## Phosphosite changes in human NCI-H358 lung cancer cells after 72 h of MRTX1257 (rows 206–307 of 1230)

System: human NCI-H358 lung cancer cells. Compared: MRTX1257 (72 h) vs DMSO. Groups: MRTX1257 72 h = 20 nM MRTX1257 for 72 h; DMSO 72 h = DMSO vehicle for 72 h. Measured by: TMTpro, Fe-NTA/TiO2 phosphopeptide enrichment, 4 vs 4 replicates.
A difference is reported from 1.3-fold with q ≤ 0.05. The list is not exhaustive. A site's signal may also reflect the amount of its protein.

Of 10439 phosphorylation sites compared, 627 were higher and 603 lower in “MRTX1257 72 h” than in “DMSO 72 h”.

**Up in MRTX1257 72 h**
{"Gene name": "RBL2", "Residue": "S672", "Accession": "Q08999", "Protein name": "Retinoblastoma-like protein 2", "Fold": "2-fold", "Same direction in": "4/4"}
{"Gene name": "SRRM2", "Residue": "S1618", "Accession": "Q9UQ35", "Protein name": "Serine/arginine repetitive matrix protein 2", "Fold": "2-fold", "Same direction in": "4/4"}
{"Gene name": "ID4", "Residue": "S5", "Accession": "P47928", "Protein name": "DNA-binding protein inhibitor ID-4", "Fold": "2-fold", "Same direction in": "4/4"}
{"Gene name": "USP51", "Residue": "S95", "Accession": "Q70EK9", "Protein name": "Ubiquitin carboxyl-terminal hydrolase 51", "Fold": "2-fold", "Same direction in": "4/4"}
{"Gene name": "NCKAP5L", "Residue": "S496", "Accession": "Q9HCH0", "Protein name": "Nck-associated protein 5-like", "Fold": "2-fold", "Same direction in": "4/4"}
{"Gene name": "TJP3", "Residue": "S856", "Accession": "O95049", "Protein name": "Tight junction protein ZO-3", "Fold": "2-fold", "Same direction in": "4/4"}
{"Gene name": "LIMCH1", "Residue": "S681", "Accession": "Q9UPQ0", "Protein name": "LIM and calponin homology domains-containing protein 1", "Fold": "2-fold", "Same direction in": "4/4"}
{"Gene name": "SARG", "Residue": "T456", "Accession": "Q9BW04", "Protein name": "Specifically androgen-regulated gene protein", "Fold": "2-fold", "Same direction in": "4/4"}
{"Gene name": "ZSWIM8", "Residue": "S53", "Accession": "A7E2V4", "Protein name": "Zinc finger SWIM domain-containing protein 8", "Fold": "2-fold", "Same direction in": "4/4"}
{"Gene name": "MYO3B", "Residue": "S1135", "Accession": "Q8WXR4", "Protein name": "Myosin-IIIb", "Fold": "2-fold", "Same direction in": "4/4"}
{"Gene name": "PWWP3B", "Residue": "S128", "Accession": "Q5H9M0", "Protein name": "PWWP domain-containing DNA repair factor 3B", "Fold": "2-fold", "Same direction in": "4/4"}
{"Gene name": "ENSA", "Residue": "S108", "Accession": "O43768", "Protein name": "Alpha-endosulfine", "Fold": "2-fold", "Same direction in": "4/4"}
{"Gene name": "PPP1R13L", "Residue": "S280", "Accession": "Q8WUF5", "Protein name": "RelA-associated inhibitor", "Fold": "2-fold", "Same direction in": "4/4"}
{"Gene name": "CDC42EP3", "Residue": "S144", "Accession": "Q9UKI2", "Protein name": "Cdc42 effector protein 3", "Fold": "2-fold", "Same direction in": "4/4"}
{"Gene name": "PCDH7", "Residue": "S989", "Accession": "O60245", "Protein name": "Protocadherin-7", "Fold": "2-fold", "Same direction in": "4/4"}
{"Gene name": "SCAF11", "Residue": "S941", "Accession": "Q99590", "Protein name": "Protein SCAF11", "Fold": "2-fold", "Same direction in": "4/4"}
{"Gene name": "USP6NL", "Residue": "S435", "Accession": "Q92738", "Protein name": "USP6 N-terminal-like protein", "Fold": "2-fold", "Same direction in": "4/4"}
{"Gene name": "PDLIM2", "Residue": "S134", "Accession": "Q96JY6", "Protein name": "PDZ and LIM domain protein 2", "Fold": "1.9-fold", "Same direction in": "4/4"}
{"Gene name": "EPB41L1", "Residue": "S784", "Accession": "Q9H4G0", "Protein name": "Band 4.1-like protein 1", "Fold": "1.9-fold", "Same direction in": "4/4"}
{"Gene name": "KLHL22", "Residue": "T605", "Accession": "Q53GT1", "Protein name": "Kelch-like protein 22", "Fold": "1.9-fold", "Same direction in": "4/4"}
{"Gene name": "PATJ", "Residue": "T335", "Accession": "Q8NI35", "Protein name": "InaD-like protein", "Fold": "1.9-fold", "Same direction in": "4/4"}
{"Gene name": "SLC39A7", "Residue": "S276", "Accession": "Q92504", "Protein name": "Zinc transporter SLC39A7", "Fold": "1.9-fold", "Same direction in": "4/4"}
{"Gene name": "SLC39A7", "Residue": "S275", "Accession": "Q92504", "Protein name": "Zinc transporter SLC39A7", "Fold": "1.9-fold", "Same direction in": "4/4"}
{"Gene name": "SRRM2", "Residue": "S440", "Accession": "Q9UQ35", "Protein name": "Serine/arginine repetitive matrix protein 2", "Fold": "1.9-fold", "Same direction in": "4/4"}
{"Gene name": "ARHGEF17", "Residue": "S914", "Accession": "Q96PE2", "Protein name": "Rho guanine nucleotide exchange factor 17", "Fold": "1.9-fold", "Same direction in": "4/4"}
{"Gene name": "TANC1", "Residue": "S1503", "Accession": "Q9C0D5", "Protein name": "Protein TANC1", "Fold": "1.9-fold", "Same direction in": "4/4"}
{"Gene name": "GLCCI1", "Residue": "S303", "Accession": "Q86VQ1", "Protein name": "Glucocorticoid-induced transcript 1 protein", "Fold": "1.9-fold", "Same direction in": "4/4"}
{"Gene name": "MID1", "Residue": "S96", "Accession": "O15344", "Protein name": "E3 ubiquitin-protein ligase Midline-1", "Fold": "1.9-fold", "Same direction in": "4/4"}
{"Gene name": "SYNE2", "Residue": "T6365", "Accession": "Q8WXH0", "Protein name": "Nesprin-2", "Fold": "1.9-fold", "Same direction in": "4/4"}
{"Gene name": "MAP2", "Residue": "S823", "Accession": "P11137", "Protein name": "Microtubule-associated protein 2", "Fold": "1.9-fold", "Same direction in": "4/4"}
{"Gene name": "ERBB2", "Residue": "S1054", "Accession": "P04626", "Protein name": "Receptor tyrosine-protein kinase erbB-2", "Fold": "1.9-fold", "Same direction in": "4/4"}
{"Gene name": "RBBP8NL", "Residue": "S645", "Accession": "Q8NC74", "Protein name": "RBBP8 N-terminal-like protein", "Fold": "1.9-fold", "Same direction in": "4/4"}
{"Gene name": "RAB11FIP1", "Residue": "S339", "Accession": "Q6WKZ4", "Protein name": "Rab11 family-interacting protein 1", "Fold": "1.9-fold", "Same direction in": "4/4"}
{"Gene name": "PACS1", "Residue": "T504", "Accession": "Q6VY07", "Protein name": "Phosphofurin acidic cluster sorting protein 1", "Fold": "1.9-fold", "Same direction in": "4/4"}
{"Gene name": "LMO7", "Residue": "S706", "Accession": "Q8WWI1", "Protein name": "LIM domain only protein 7", "Fold": "1.9-fold", "Same direction in": "4/4"}
{"Gene name": "ENSA", "Residue": "S109", "Accession": "O43768", "Protein name": "Alpha-endosulfine", "Fold": "1.9-fold", "Same direction in": "4/4"}
{"Gene name": "PPP1R13L", "Residue": "S120", "Accession": "Q8WUF5", "Protein name": "RelA-associated inhibitor", "Fold": "1.9-fold", "Same direction in": "4/4"}
{"Gene name": "USP1", "Residue": "S313", "Accession": "O94782", "Protein name": "Ubiquitin carboxyl-terminal hydrolase 1", "Fold": "1.9-fold", "Same direction in": "4/4"}
{"Gene name": "PEAK1", "Residue": "T1151", "Accession": "Q9H792", "Protein name": "Inactive tyrosine-protein kinase PEAK1", "Fold": "1.9-fold", "Same direction in": "4/4"}
{"Gene name": "KAT7", "Residue": "S57", "Accession": "O95251", "Protein name": "Histone acetyltransferase KAT7", "Fold": "1.9-fold", "Same direction in": "4/4"}
{"Gene name": "MAP2", "Residue": "T1605", "Accession": "P11137", "Protein name": "Microtubule-associated protein 2", "Fold": "1.9-fold", "Same direction in": "4/4"}
{"Gene name": "PPL", "Residue": "S14", "Accession": "O60437", "Protein name": "Periplakin", "Fold": "1.9-fold", "Same direction in": "4/4"}
{"Gene name": "BCL6", "Residue": "S343", "Accession": "P41182", "Protein name": "B-cell lymphoma 6 protein", "Fold": "1.9-fold", "Same direction in": "4/4"}
{"Gene name": "SP100", "Residue": "S476", "Accession": "P23497", "Protein name": "Nuclear autoantigen Sp-100", "Fold": "1.9-fold", "Same direction in": "4/4"}
{"Gene name": "NCOA1", "Residue": "S569", "Accession": "Q15788", "Protein name": "Nuclear receptor coactivator 1", "Fold": "1.9-fold", "Same direction in": "4/4"}
{"Gene name": "MAP2", "Residue": "S654", "Accession": "P11137", "Protein name": "Microtubule-associated protein 2", "Fold": "1.9-fold", "Same direction in": "4/4"}
{"Gene name": "MAPK8IP3", "Residue": "S365", "Accession": "Q9UPT6", "Protein name": "C-Jun-amino-terminal kinase-interacting protein 3", "Fold": "1.9-fold", "Same direction in": "4/4"}
{"Gene name": "BCAM", "Residue": "S621", "Accession": "P50895", "Protein name": "Basal cell adhesion molecule", "Fold": "1.9-fold", "Same direction in": "4/4"}
{"Gene name": "RBL2", "Residue": "T401", "Accession": "Q08999", "Protein name": "Retinoblastoma-like protein 2", "Fold": "1.9-fold", "Same direction in": "4/4"}
{"Gene name": "SARG", "Residue": "S519", "Accession": "Q9BW04", "Protein name": "Specifically androgen-regulated gene protein", "Fold": "1.9-fold", "Same direction in": "4/4"}
{"Gene name": "MAP2", "Residue": "S1324", "Accession": "P11137", "Protein name": "Microtubule-associated protein 2", "Fold": "1.9-fold", "Same direction in": "4/4"}

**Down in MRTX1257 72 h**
{"Gene name": "ATP11C", "Residue": "S1126", "Accession": "Q8NB49", "Protein": "Phospholipid-transporting ATPase IG", "Fold": "1.9-fold", "Same direction in": "4/4"}
{"Gene name": "ETV4", "Residue": "S101", "Accession": "P43268", "Protein": "ETS translocation variant 4", "Fold": "1.9-fold", "Same direction in": "4/4"}
{"Gene name": "STK10", "Residue": "T952", "Accession": "O94804", "Protein": "Serine/threonine-protein kinase 10", "Fold": "1.9-fold", "Same direction in": "4/4"}
{"Gene name": "TNS4", "Residue": "S350", "Accession": "Q8IZW8", "Protein": "Tensin-4", "Fold": "1.9-fold", "Same direction in": "4/4"}
{"Gene name": "HSPH1", "Residue": "S557", "Accession": "Q92598", "Protein": "Heat shock protein 105 kDa", "Fold": "1.9-fold", "Same direction in": "4/4"}
{"Gene name": "ACACA", "Residue": "S25", "Accession": "Q13085", "Protein": "Acetyl-CoA carboxylase 1", "Fold": "1.9-fold", "Same direction in": "4/4"}
{"Gene name": "FOSL1", "Residue": "S101", "Accession": "P15407", "Protein": "Fos-related antigen 1", "Fold": "1.9-fold", "Same direction in": "4/4"}
{"Gene name": "SEMA4B", "Residue": "S835", "Accession": "Q9NPR2", "Protein": "Semaphorin-4B", "Fold": "1.9-fold", "Same direction in": "4/4"}
{"Gene name": "CDC42EP4", "Residue": "S91", "Accession": "Q9H3Q1", "Protein": "Cdc42 effector protein 4", "Fold": "1.9-fold", "Same direction in": "4/4"}
{"Gene name": "ANKRD11", "Residue": "S944", "Accession": "Q6UB99", "Protein": "Ankyrin repeat domain-containing protein 11", "Fold": "1.9-fold", "Same direction in": "4/4"}
{"Gene name": "YBX1", "Residue": "S176", "Accession": "P67809", "Protein": "Y-box-binding protein 1", "Fold": "1.9-fold", "Same direction in": "4/4"}
{"Gene name": "FANCD2", "Residue": "S592", "Accession": "Q9BXW9", "Protein": "Fanconi anemia group D2 protein", "Fold": "1.8-fold", "Same direction in": "4/4"}
{"Gene name": "SOS1", "Residue": "S1161", "Accession": "Q07889", "Protein": "Son of sevenless homolog 1", "Fold": "1.8-fold", "Same direction in": "4/4"}
{"Gene name": "SLC4A7", "Residue": "S403", "Accession": "Q9Y6M7", "Protein": "Sodium bicarbonate cotransporter 3", "Fold": "1.8-fold", "Same direction in": "4/4"}
{"Gene name": "EPS8L2", "Residue": "S17", "Accession": "Q9H6S3", "Protein": "Epidermal growth factor receptor kinase substrate 8-like protein 2", "Fold": "1.8-fold", "Same direction in": "4/4"}
{"Gene name": "ARFIP2", "Residue": "S74", "Accession": "P53365", "Protein": "Arfaptin-2", "Fold": "1.8-fold", "Same direction in": "4/4"}
{"Gene name": "PRRC2C", "Residue": "S500", "Accession": "Q9Y520", "Protein": "Protein PRRC2C", "Fold": "1.8-fold", "Same direction in": "4/4"}
{"Gene name": "PPP1R18", "Residue": "S368", "Accession": "Q6NYC8", "Protein": "Phostensin", "Fold": "1.8-fold", "Same direction in": "4/4"}
{"Gene name": "PHLDA2", "Residue": "S42", "Accession": "Q53GA4", "Protein": "Pleckstrin homology-like domain family A member 2", "Fold": "1.8-fold", "Same direction in": "4/4"}
{"Gene name": "KCNQ5", "Residue": "S78", "Accession": "Q9NR82", "Protein": "Potassium voltage-gated channel subfamily KQT member 5", "Fold": "1.8-fold", "Same direction in": "4/4"}
{"Gene name": "TIAM1", "Residue": "S231", "Accession": "Q13009", "Protein": "Rho guanine nucleotide exchange factor TIAM1", "Fold": "1.8-fold", "Same direction in": "4/4"}
{"Gene name": "SEMA4C", "Residue": "S717", "Accession": "Q9C0C4", "Protein": "Semaphorin-4C", "Fold": "1.8-fold", "Same direction in": "4/4"}
{"Gene name": "CLN6", "Residue": "S31", "Accession": "Q9NWW5", "Protein": "Ceroid-lipofuscinosis neuronal protein 6", "Fold": "1.8-fold", "Same direction in": "4/4"}
{"Gene name": "USP10", "Residue": "S718", "Accession": "Q14694", "Protein": "Ubiquitin carboxyl-terminal hydrolase 10", "Fold": "1.8-fold", "Same direction in": "4/4"}
{"Gene name": "KLC2", "Residue": "S151", "Accession": "Q9H0B6", "Protein": "Kinesin light chain 2", "Fold": "1.8-fold", "Same direction in": "4/4"}
{"Gene name": "SMARCD2", "Residue": "S203", "Accession": "Q92925", "Protein": "SWI/SNF-related matrix-associated actin-dependent regulator of chromatin subfamily D member 2", "Fold": "1.8-fold", "Same direction in": "4/4"}
{"Gene name": "FASN", "Residue": "S207", "Accession": "P49327", "Protein": "Fatty acid synthase", "Fold": "1.8-fold", "Same direction in": "4/4"}
{"Gene name": "MAP7D1", "Residue": "S86", "Accession": "Q3KQU3", "Protein": "MAP7 domain-containing protein 1", "Fold": "1.8-fold", "Same direction in": "4/4"}
{"Gene name": "CEP170", "Residue": "S488", "Accession": "Q5SW79", "Protein": "Centrosomal protein of 170 kDa", "Fold": "1.8-fold", "Same direction in": "4/4"}
{"Gene name": "LMNA", "Residue": "S429", "Accession": "P02545", "Protein": "Prelamin-A/C", "Fold": "1.8-fold", "Same direction in": "4/4"}
{"Gene name": "YRDC", "Residue": "S37", "Accession": "Q86U90", "Protein": "Threonylcarbamoyl-AMP synthase", "Fold": "1.8-fold", "Same direction in": "4/4"}
{"Gene name": "SSH1", "Residue": "S897", "Accession": "Q8WYL5", "Protein": "Protein phosphatase Slingshot homolog 1", "Fold": "1.8-fold", "Same direction in": "4/4"}
{"Gene name": "DDX21", "Residue": "S121", "Accession": "Q9NR30", "Protein": "Nucleolar RNA helicase 2", "Fold": "1.8-fold", "Same direction in": "4/4"}
{"Gene name": "MACF1", "Residue": "S4521", "Accession": "Q9UPN3", "Protein": "Microtubule-actin cross-linking factor 1, isoforms 1/2/3/4/5", "Fold": "1.8-fold", "Same direction in": "4/4"}
{"Gene name": "ABCF1", "Residue": "S621", "Accession": "Q8NE71", "Protein": "ATP-binding cassette sub-family F member 1", "Fold": "1.8-fold", "Same direction in": "4/4"}
{"Gene name": "ITGB4", "Residue": "S1483", "Accession": "P16144", "Protein": "Integrin beta-4", "Fold": "1.8-fold", "Same direction in": "4/4"}
{"Gene name": "ARHGEF2", "Residue": "S121", "Accession": "Q92974", "Protein": "Rho guanine nucleotide exchange factor 2", "Fold": "1.8-fold", "Same direction in": "4/4"}
{"Gene name": "AKAP1", "Residue": "S429", "Accession": "Q92667", "Protein": "A-kinase anchor protein 1, mitochondrial", "Fold": "1.8-fold", "Same direction in": "4/4"}
{"Gene name": "PSME4", "Residue": "S1121", "Accession": "Q14997", "Protein": "Proteasome activator complex subunit 4", "Fold": "1.8-fold", "Same direction in": "4/4"}
{"Gene name": "PTPDC1", "Residue": "Y434", "Accession": "A2A3K4", "Protein": "Protein tyrosine phosphatase domain-containing protein 1", "Fold": "1.8-fold", "Same direction in": "4/4"}
{"Gene name": "TIAM1", "Residue": "Y236", "Accession": "Q13009", "Protein": "Rho guanine nucleotide exchange factor TIAM1", "Fold": "1.8-fold", "Same direction in": "4/4"}
{"Gene name": "ARFGEF3", "Residue": "S1741", "Accession": "Q5TH69", "Protein": "Brefeldin A-inhibited guanine nucleotide-exchange protein 3", "Fold": "1.8-fold", "Same direction in": "4/4"}
{"Gene name": "KSR1", "Residue": "S311", "Accession": "Q8IVT5", "Protein": "Kinase suppressor of Ras 1", "Fold": "1.8-fold", "Same direction in": "4/4"}
{"Gene name": "MARS1", "Residue": "T824", "Accession": "P56192", "Protein": "Methionine--tRNA ligase, cytoplasmic", "Fold": "1.8-fold", "Same direction in": "4/4"}
{"Gene name": "VAPA", "Residue": "S214", "Accession": "Q9P0L0", "Protein": "Vesicle-associated membrane protein-associated protein A", "Fold": "1.8-fold", "Same direction in": "4/4"}
{"Gene name": "ITGB4", "Residue": "T1530", "Accession": "P16144", "Protein": "Integrin beta-4", "Fold": "1.8-fold", "Same direction in": "4/4"}
{"Gene name": "EXOSC7", "Residue": "S177", "Accession": "Q15024", "Protein": "Exosome complex component RRP42", "Fold": "1.8-fold", "Same direction in": "4/4"}
{"Gene name": "YBX1", "Residue": "S165", "Accession": "P67809", "Protein": "Y-box-binding protein 1", "Fold": "1.8-fold", "Same direction in": "4/4"}
{"Gene name": "MAP1B", "Residue": "S1252", "Accession": "P46821", "Protein": "Microtubule-associated protein 1B", "Fold": "1.7-fold", "Same direction in": "4/4"}
{"Gene name": "PNN", "Residue": "S66", "Accession": "Q9H307", "Protein": "Pinin", "Fold": "1.7-fold", "Same direction in": "4/4"}
{"Gene name": "CBX4", "Residue": "S415", "Accession": "O00257", "Protein": "E3 SUMO-protein ligase CBX4", "Fold": "1.7-fold", "Same direction in": "4/4"}